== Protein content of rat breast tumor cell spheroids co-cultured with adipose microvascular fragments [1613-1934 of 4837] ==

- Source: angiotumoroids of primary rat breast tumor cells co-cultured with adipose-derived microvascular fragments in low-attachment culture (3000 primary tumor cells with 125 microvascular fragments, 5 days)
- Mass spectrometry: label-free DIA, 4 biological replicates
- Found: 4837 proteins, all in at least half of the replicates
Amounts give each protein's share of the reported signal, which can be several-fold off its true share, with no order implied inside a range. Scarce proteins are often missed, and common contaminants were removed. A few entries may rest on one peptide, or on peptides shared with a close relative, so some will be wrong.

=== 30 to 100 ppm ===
- AABR07071101.1 – Glyceraldehyde 3-phosphate dehydrogenase NAD(P) binding domain-containing protein
- Aacs – Acetoacetyl-CoA synthetase
- Abcd3 – ATP-binding cassette sub-family D member 3
- Abce1 – ATP binding cassette subfamily E member 1
- Abhd4 – Abhydrolase domain containing 4, N-acyl phospholipase B
- Acot13 – Acyl-CoA thioesterase 13
- Acot2 – Acyl-coenzyme A thioesterase 2, mitochondrial
- Acox1 – Peroxisomal acyl-coenzyme A oxidase 1
- Adam17 – Disintegrin and metalloproteinase domain-containing protein 17
- Adk – Adenosine kinase
- Adprh – ADP-ribosylhydrolase ARH1
- Ago2 – Protein argonaute-2
- Agpat1 – 1-acyl-sn-glycerol-3-phosphate acyltransferase
- Aifm2 – Apoptosis inducing factor, mitochondria associated 2
- Akt1 – RAC-alpha serine/threonine-protein kinase
- Alad – Delta-aminolevulinic acid dehydratase
- Aldh16a1 – Aldehyde dehydrogenase family 16 member A1
- Aldh1l2 – 10-formyltetrahydrofolate dehydrogenase
- Ampd2 – AMP deaminase 2
- Ap1s1 – AP complex subunit sigma
- Ap2a1 – AP-2 complex subunit alpha
- Ap3m1 – AP-3 complex subunit mu-1
- Apoe – Apolipoprotein E
- Apoo – MICOS complex subunit
- Arfip1 – Arfaptin-1
- Arhgdib – Rho GDP dissociation inhibitor beta
- Armc1 – Armadillo repeat-containing protein 1
- Asns – Asparagine synthetase [glutamine-hydrolyzing]
- Aspscr1 – ASPSCR1 tether for SLC2A4, UBX domain containing
- Atad3a – ATPase family AAA domain-containing protein 3A
- Atxn10 – Ataxin-10
- Bag3 – BAG cochaperone 3
- Bckdha – 2-oxoisovalerate dehydrogenase subunit alpha, mitochondrial
- Bckdhb – 2-oxoisovalerate dehydrogenase subunit beta, mitochondrial
- Bin1 – Myc box-dependent-interacting protein 1
- Birc6 – Baculoviral IAP repeat-containing 6
- Bles03 – UPF0696 protein C11orf68 homolog
- Bpnt1 – 3'(2'),5'-bisphosphate nucleotidase 1
- Bpnt2 – Golgi-resident adenosine 3',5'-bisphosphate 3'-phosphatase
- Brox – BRO1 domain-containing protein BROX
- Bzw2 – eIF5-mimic protein 1
- Cab39 – Calcium binding protein 39
- Cad – CAD protein
- Cars1 – cysteine--tRNA ligase
- Casp6 – Caspase-6
- Casq1 – Calsequestrin-1
- Cbx5 – Chromobox 5
- Ccdc93 – Coiled-coil domain-containing protein 93
- Ccn3 – CCN family member 3
- Ccs – Copper chaperone for superoxide dismutase
- Cct6b – Chaperonin containing TCP1 subunit 6B
- Cd48 – CD48 antigen
- Ces1f – Liver carboxylesterase 1F
- Chd4 – DNA helicase
- Chordc1 – Cysteine and histidine-rich domain-containing protein 1
- Clip2 – CAP-Gly domain-containing linker protein 2
- Clpp – ATP-dependent Clp protease proteolytic subunit
- Col4a1 – Collagen type IV alpha 1 chain
- Commd3 – COMM domain-containing protein 3
- Commd9 – COMM domain containing 9
- Comtd1 – Catechol-O-methyltransferase domain containing 1
- Cops7a – COP9 signalosome subunit 7A
- Coro1b – Coronin-1B
- Cox5b – Cytochrome c oxidase subunit 5B, mitochondrial
- Cox6c2 – Cytochrome c oxidase subunit 6C-2
- Cpne1 – Copine-1
- Cpt2 – Carnitine O-palmitoyltransferase 2, mitochondrial
- Crkl – Crk-like protein
- Csrp1 – Cysteine and glycine-rich protein 1
- Cst3 – Cystatin-C
- Ctbp1 – C-terminal-binding protein 1
- Ctps1 – CTP synthase
- Ctsh – Pro-cathepsin H
- Cul1 – Cullin 1
- Cul5 – Cullin-5
- Cuta – Protein CutA
- Cxcl5 – C-X-C motif chemokine 5
- Dbnl – Drebrin-like protein
- Dcps – m7GpppX diphosphatase
- Ddx19b – RNA helicase
- Ddx39a – ATP-dependent RNA helicase DDX39A
- Dhrs1 – Dehydrogenase/reductase 1
- Dhrs7 – Dehydrogenase/reductase 7
- Dnajc11 – DnaJ heat shock protein family (Hsp40) member C11
- Dnajc19 – DnaJ heat shock protein family (Hsp40) member C19
- Dnajc7 – DnaJ heat shock protein family (Hsp40) member C7
- Dnajc8 – DnaJ homolog subfamily C member 8
- Dpp4 – Dipeptidyl peptidase 4
- Dusp3 – Dual specificity protein phosphatase
- Ecpas – Ecm29 proteasome adaptor and scaffold
- Ednrb – Endothelin receptor type B
- Ehd1 – EH domain-containing protein 1
- Eif1ax – Eukaryotic translation initiation factor 4C
- Eif2b1 – Translation initiation factor eIF2B subunit alpha
- Eif5b – Eukaryotic translation initiation factor 5B
- Emc6 – ER membrane protein complex subunit 6
- Enah – ENAH, actin regulator
- ENSRNOG00000064847 – MICOS complex subunit MIC13
- ENSRNOG00000068651 – Lactate/malate dehydrogenase N-terminal domain-containing protein
- ENSRNOG00000069480 – Ig-like domain-containing protein
- ENSRNOG00000070329 – Perilipin
- Entpd1 – Ectonucleoside triphosphate diphosphohydrolase 1
- Epb41l2 – Erythrocyte membrane protein band 4.1-like 2
- Ereg – Proepiregulin
- Ergic3 – Endoplasmic reticulum-Golgi intermediate compartment protein
- Erlin2 – Erlin-2
- F13a1 – Coagulation factor XIII A chain
- Fam114a1 – Family with sequence similarity 114, member A1
- Fam114a2 – Family with sequence similarity 114, member A2
- Fam3c – Protein FAM3C
- Fdxr – NADPH:adrenodoxin oxidoreductase, mitochondrial
- Fkbp9 – Peptidyl-prolyl cis-trans isomerase FKBP9
- Fn1 – Fibronectin
- Fndc3b – Fibronectin type III domain containing 3B
- Ftl1 – Ferritin light chain 1
- Fubp3 – Far upstream element binding protein 3
- Fxr2 – FMR1 autosomal homolog 2
- Gale – UDP-glucose 4-epimerase
- Gart – Trifunctional purine biosynthetic protein adenosine-3
- Gbp2 – Guanylate-binding protein 2
- Gbp7 – Similar to guanylate binding protein family, member 6
- Gclm – Glutamate--cysteine ligase regulatory subunit
- Gcn1 – GCN1 activator of EIF2AK4
- Gfod1 – Glucose-fructose oxidoreductase domain containing 1
- Ggps1 – Geranylgeranyl pyrophosphate synthase
- Gid8 – GID complex subunit 8 homolog
- Gja1 – Gap junction alpha-1 protein
- Gls – Glutaminase kidney isoform, mitochondrial
- Gmppb – GDP-mannose pyrophosphorylase B
- Gna13 – Guanine nucleotide-binding protein subunit alpha-13
- Gnl1 – Guanine nucleotide-binding protein-like 1
- Golgb1 – Golgin B1
- Golt1b – Golgi transport 1B
- Gps1 – COP9 signalosome complex subunit 1
- Grb2 – Growth factor receptor-bound protein 2
- Grem1 – Gremlin-1
- H1-0 – Histone H1.0
- H2az1 – Histone H2A.Z
- Hacd3 – Very-long-chain (3R)-3-hydroxyacyl-CoA dehydratase
- Hars2 – histidine--tRNA ligase
- Hdgfl2 – Hepatoma-derived growth factor-related protein 2
- Hdgfl3 – Hepatoma-derived growth factor-related protein 3
- Hdhd2 – Haloacid dehalogenase-like hydrolase domain-containing protein 2
- Hmox2 – Heme oxygenase 2
- Hnrnpa1 – Heterogeneous nuclear ribonucleoprotein A1
- Hspa13 – Heat shock 70 kDa protein 13
- Htatip2 – Protein HTATIP2
- Hypk – Huntingtin interacting protein K
- Inf2 – Inverted formin 2
- Inppl1 – Phosphatidylinositol 3,4,5-trisphosphate 5-phosphatase 2
- Ipo4 – Importin 4
- Ipo7 – Importin 7
- Ipo9 – Importin 9
- Isca2 – Iron-sulfur cluster assembly 2
- Itga3 – Integrin alpha 3 variant A
- Jagn1 – Protein jagunal homolog 1
- Jup – Junction plakoglobin
- Khdrbs1 – KH domain-containing, RNA-binding, signal transduction-associated protein 1
- Kpna4 – Karyopherin subunit alpha 4
- Lamb2 – Laminin subunit beta-2
- Lamc1 – Laminin subunit gamma 1
- Lgals3bp – Galectin-3-binding protein
- Lims1 – LIM and senescent cell antigen-like-containing domain protein
- Llgl1 – Lethal(2) giant larvae protein homolog 1
- LOC687679 – Small nuclear ribonucleoprotein G
- Lrpap1 – Alpha-2-macroglobulin receptor-associated protein
- Lsm12 – LSM12 homolog
- Lss – Lanosterol synthase
- Luc7l2 – LUC7-like 2 pre-mRNA splicing factor
- Macroh2a1 – Core histone macro-H2A.1
- Map6 – Microtubule-associated protein 6
- Mapk14 – Mitogen-activated protein kinase 14
- Marcks – Myristoylated alanine-rich C-kinase substrate
- Marcksl1 – MARCKS-related protein
- Mboat7 – Membrane bound O-acyltransferase domain containing 7-like 1
- Mcpt1 – Mast cell protease 1
- Memo1 – Protein MEMO1
- Mgp – Matrix Gla protein
- Micu1 – Calcium uptake protein 1, mitochondrial
- Mmgt1 – ER membrane protein complex subunit 5
- Mmp14 – Matrix metalloproteinase-14
- Mnda – Interferon activated gene 204
- Mob1a – MOB kinase activator 1A
- Mogs – Mannosyl-oligosaccharide glucosidase
- Mrpl15 – 39S ribosomal protein L15, mitochondrial
- Mrps36 – Mitochondrial ribosomal protein S36
- Mt-atp8 – ATP synthase F(0) complex subunit 8
- Mt1 – Metallothionein-1
- Mthfd1 – C-1-tetrahydrofolate synthase, cytoplasmic
- Mtx1 – Metaxin 1
- Mvd – Diphosphomevalonate decarboxylase
- Myl10 – Myosin light chain 10
- Myl12b – Myosin regulatory light chain 12B
- Naxd – ATP-dependent (S)-NAD(P)H-hydrate dehydratase
- Ndufa4 – NDUFA4, mitochondrial complex associated
- Ndufaf2 – NADH:ubiquinone oxidoreductase complex assembly factor 2
- Ndufb10 – NADH dehydrogenase [ubiquinone] 1 beta subcomplex subunit 10
- Nhlrc2 – NHL repeat containing 2
- Nhlrc3 – NHL repeat containing 3
- Nol3 – Nucleolar protein 3
- Os9 – Protein OS-9
- Oxct1 – Succinyl-CoA:3-ketoacid coenzyme A transferase 1, mitochondrial
- P3h1 – Prolyl 3-hydroxylase 1
- Paip2 – Polyadenylate-binding protein-interacting protein 2
- Pam16 – Presequence translocase associated motor 16
- Papss1 – 3'-phosphoadenosine 5'-phosphosulfate synthase 1
- Pbdc1 – Polysaccharide biosynthesis domain containing 1
- Pbxip1 – Pre-B-cell leukemia transcription factor-interacting protein 1
- Pcca – Propionyl-CoA carboxylase alpha chain, mitochondrial
- Pcyt1a – Choline-phosphate cytidylyltransferase A
- Pdcl3 – Phosducin-like protein 3
- Pdlim5 – PDZ and LIM domain protein 5
- Pdxdc1 – Pyridoxal-dependent decarboxylase domain containing 1
- Pfn3 – Profilin-3
- Pgam5 – Serine/threonine-protein phosphatase PGAM5, mitochondrial
- Pgpep1 – Pyroglutamyl-peptidase 1
- Phaf1 – Phagosome assembly factor 1
- Pigs – GPI-anchor transamidase component PIGS
- Pla2g15 – Lysosomal phospholipase A and acyltransferase
- Plcd1 – 1-phosphatidylinositol 4,5-bisphosphate phosphodiesterase delta-1
- Plec – Plectin
- Pls1 – Plastin 1
- Pnpla2 – Patatin-like phospholipase domain-containing protein 2
- Pnpla7 – Patatin-like phospholipase domain-containing protein 7
- Pnpla8 – Calcium-independent phospholipase A2-gamma
- Postn – Periostin
- Ppil1 – Peptidyl-prolyl cis-trans isomerase
- Ppp1r7 – Protein phosphatase 1 regulatory subunit 7
- Ppp2ca – Serine/threonine-protein phosphatase 2A catalytic subunit alpha isoform
- Ppp3r1 – Calcineurin subunit B type 1
- Ppt1 – Palmitoyl-protein thioesterase 1
- Preb – Guanine nucleotide-exchange factor SEC12
- Prep – Prolyl endopeptidase
- Prkab1 – 5'-AMP-activated protein kinase subunit beta-1
- Prkra – Interferon-inducible double-stranded RNA-dependent protein kinase activator A
- Prmt5 – Protein arginine N-methyltransferase 5
- Prpf19 – Pre-mRNA-processing factor 19
- Prrc2c – Proline-rich coiled-coil 2C
- Psmb10 – Proteasome subunit beta type-10
- Ptbp3 – Polypyrimidine tract-binding protein 3
- Ptpn1 – Tyrosine-protein phosphatase non-receptor type 1
- Ptpn11 – Tyrosine-protein phosphatase non-receptor type 11
- Ptrh2 – aminoacyl-tRNA hydrolase
- Pygl – Glycogen phosphorylase, liver form
- Rab38 – Ras-related protein Rab
- Rab3a – Ras-related protein Rab-3A
- Rbbp9 – Serine hydrolase RBBP9
- Rbm14 – RNA binding motif protein 14
- Rbp2 – Retinol-binding protein 2
- Rbx1 – cullin-RING-type E3 NEDD8 transferase
- Reep6 – Receptor expression-enhancing protein 6
- RGD1311744 – Similar to RIKEN cDNA 5830475I06
- RGD1560212 – N-terminal amino-acid N(alpha)-acetyltransferase NatA
- Rida – 2-iminobutanoate/2-iminopropanoate deaminase
- Rnmt – mRNA cap guanine-N(7) methyltransferase
- Ro60 – Ro60, Y RNA binding protein
- RT1-A1 – RT1 class Ia, locus A1
- Sart3 – Spliceosome associated factor 3, U4/U6 recycling protein
- Sbds – Ribosome maturation protein SBDS
- Sbf1 – SET binding factor 1
- Scfd1 – Sec1 family domain-containing protein 1
- Scyl2 – SCY1 like pseudokinase 2
- Sel1l – Protein sel-1 homolog 1
- Septin3 – Neuronal-specific septin-3
- Serbp1 – SERPINE1 mRNA-binding protein 1
- Serpinb1a – Leukocyte elastase inhibitor A
- Sgta – Small glutamine-rich tetratricopeptide repeat-containing protein alpha
- Sh3gl1 – Endophilin-A2
- Slc17a5 – Sialin
- Slc25a13 – Electrogenic aspartate/glutamate antiporter SLC25A13, mitochondrial
- Slc38a2 – Sodium-coupled neutral amino acid symporter 2
- Slc41a2 – Solute carrier family 41 member
- Slk – STE20-like serine/threonine-protein kinase
- Smpd1 – Sphingomyelin phosphodiesterase
- Snrpd2 – Small nuclear ribonucleoprotein Sm D2
- Sntb1 – Syntrophin, beta 1
- Spns1 – Protein spinster homolog 1
- Sptan1 – Spectrin alpha chain, non-erythrocytic 1
- Sqor – Sulfide quinone oxidoreductase
- Srm – Spermidine synthase
- Srp14 – Signal recognition particle 14 kDa protein
- Srp19 – Signal recognition particle 19 kDa protein
- Srp54 – Signal recognition particle subunit SRP54
- Srrt – Arsenite-resistance protein 2
- Stk24 – Serine/threonine-protein kinase 24
- Stxbp1 – Syntaxin-binding protein 1
- Sugt1 – Protein SGT1 homolog
- Swi5 – DNA repair protein SWI5 homolog
- Syap1 – Synapse associated protein 1
- Tbcb – Tubulin folding cofactor B
- Tbl2 – Transducin (beta)-like 2
- Tcea1 – Transcription elongation factor A protein 1
- Tcerg1 – Transcription elongation regulator 1
- Tes – Testin
- Thbs1 – Thrombospondin 1
- Timm9 – Mitochondrial import inner membrane translocase subunit Tim9
- Tiprl – TIP41-like protein
- Tmem11 – Transmembrane protein 11, mitochondrial
- Tmem120a – Transmembrane protein 120A
- Tmem167b – Protein kish
- Tmem30a – Cell cycle control protein 50A
- Tmpo – Lamina-associated polypeptide 2, isoform beta
- Tollip – Toll-interacting protein
- Tomm34 – Mitochondrial import receptor subunit TOM34
- Tomm5 – Translocase of outer mitochondrial membrane 5
- Trappc6b – Trafficking protein particle complex subunit 6B
- Trim47 – Tripartite motif-containing 47
- Tsc22d1 – TSC22 domain family protein 1
- Ttc34 – Tetratricopeptide repeat domain 34
- U2af1 – U2 small nuclear RNA auxiliary factor 1
- U2af2 – Splicing factor U2AF subunit
- Uba6 – E1 ubiquitin-activating enzyme
- Ube2z – Ubiquitin-conjugating enzyme E2 Z
- Ubr4 – E3 ubiquitin-protein ligase UBR4
- Ubxn4 – UBX domain-containing protein 4
- Uchl1 – Ubiquitin carboxyl-terminal hydrolase isozyme L1
- Vamp7 – Vesicle-associated membrane protein 7
- Wasf2 – Wiskott-Aldrich syndrome protein family member
- Wbp2 – WW domain-binding protein 2
- Ythdf3 – YTH domain-containing family protein
- Zc3h15 – Zinc finger CCCH domain-containing protein 15
- Znrd2 – Zinc ribbon domain containing 2